# Human HepaRG liver cells after 24 hours of tebufenpyrad compared with solvent control

Tebufenpyrad is an acaricide that blocks complex I of the mitochondrial respiratory chain and so limits oxidative ATP production. HepaRG is a human hepatoma-derived cell line that, once differentiated, contains hepatocyte-like cells with many liver functions. Differentiated cells were given 10 µM tebufenpyrad or the 1% DMSO solvent alone for 24 hours, and whole-cell lysates were compared.

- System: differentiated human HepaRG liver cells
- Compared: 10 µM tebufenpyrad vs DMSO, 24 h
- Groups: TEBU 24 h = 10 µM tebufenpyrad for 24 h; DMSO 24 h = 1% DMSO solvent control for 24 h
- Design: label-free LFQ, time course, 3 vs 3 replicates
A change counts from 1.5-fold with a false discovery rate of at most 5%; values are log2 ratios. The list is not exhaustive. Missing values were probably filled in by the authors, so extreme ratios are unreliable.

Of 2441 proteins compared, 18 were higher and 30 lower in “TEBU 24 h” than in “DMSO 24 h”.

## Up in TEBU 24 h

| Gene | Protein name | Log2 fold change |
| --- | --- | --- |
| GDA | Guanine deaminase | +3.9 |
| LSM8 | U6 snRNA-associated Sm-like protein LSm8 | +3.5 |
| ITGA5 | Integrin alpha-5 | +1.5 |
| HNRNPC/HNRNPCL1/HNRNPCL3/… | Heterogeneous nuclear ribonucleoproteins C1/C2 | +1.5 |
| PURA | Transcriptional activator protein Pur-alpha | +1.3 |
| PLIN2 | Perilipin-2 | +1.3 |
| SQSTM1 | Sequestosome-1 | +1.3 |
| RBMX/RBMXL1 | RNA-binding motif protein, X chromosome | +1.3 |
| UBE4A | Ubiquitin conjugation factor E4 A | +1.3 |
| CHCHD2/CHCHD2P9 | Coiled-coil-helix-coiled-coil-helix domain-containing protein 2 | +1.1 |
| UPP1 | Uridine phosphorylase 1 | +1.0 |
| CARD19 | Caspase recruitment domain-containing protein 19 | +1.0 |
| NARS2 | Asparaginyl-tRNA synthetase | +0.9 |
| AKAP12 | A-kinase anchor protein 12 | +0.8 |
| TFPI | Tissue factor pathway inhibitor | +0.8 |
| COX7C | Cytochrome c oxidase subunit 7C, mitochondrial | +0.7 |
| LMNA | Prelamin-A/C | +0.7 |
| MT-ATP8 | ATP synthase F(0) complex subunit 8 | +0.6 |

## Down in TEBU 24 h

| Gene name | Description | Log2 fold change |
| --- | --- | --- |
| RBM3 | RNA-binding protein 3 | -2.1 |
| C3 | Complement C3 | -2.0 |
| ORM1 | Alpha-1-acid glycoprotein 1 | -1.5 |
| NAA10 | N-alpha-acetyltransferase 10 | -1.5 |
| SDF4 | 45 kDa calcium-binding protein | -1.3 |
| TMSB10 | Thymosin beta-10 | -1.2 |
| SAA1 | Serum amyloid A-1 protein | -1.1 |
| ELP1 | Elongator complex protein 1 | -1.1 |
| STAT3 | Signal transducer and activator of transcription 3 | -1.0 |
| CRYAB | Alpha-crystallin B chain | -1.0 |
| EDF1 | Endothelial differentiation-related factor 1 | -1.0 |
| CSDE1 | Cold shock domain-containing protein E1 | -0.9 |
| CFB | Complement factor B | -0.9 |
| RBBP4 | Histone-binding protein RBBP4 | -0.9 |
| STEAP3 | Metalloreductase STEAP3 | -0.8 |
| LRP1 | Prolow-density lipoprotein receptor-related protein 1 | -0.8 |
| EIF1 | Eukaryotic translation initiation factor 1 | -0.8 |
| CD9 | CD9 antigen | -0.8 |
| PAPSS1 | Bifunctional 3'-phosphoadenosine 5'-phosphosulfate synthase 1 | -0.8 |
| PCNA | Proliferating cell nuclear antigen | -0.8 |
| ANXA8L1 | Annexin A8-like protein 1 | -0.7 |
| NAP1L1 | Nucleosome assembly protein 1-like 1 | -0.7 |
| AHCYL1 | S-adenosylhomocysteine hydrolase-like protein 1 | -0.7 |
| S100A9 | Protein S100-A9 | -0.7 |
| AGT | Angiotensinogen | -0.7 |
| STAT1 | Signal transducer and activator of transcription 1-alpha/beta | -0.7 |
| PEG10 | Retrotransposon-derived protein PEG10 | -0.6 |
| GSR | Glutathione reductase, mitochondrial | -0.6 |
| BTF3 | Transcription factor BTF3 | -0.6 |
| APPL2 | DCC-interacting protein 13-beta | -0.6 |

Among the rises are the autophagy adaptor sequestosome-1 (p62), the lipid-droplet protein perilipin-2 and CHCHD2, a mitochondrial protein that responds to respiratory stress, with guanine deaminase showing the largest increase. Several liver-made acute-phase and complement proteins fall, including complement C3, factor B, alpha-1-acid glycoprotein, serum amyloid A and angiotensinogen, along with STAT3. These secreted proteins are measured here in the cell lysate, so the lower levels reflect what is held inside the cells and may differ from what reaches the medium.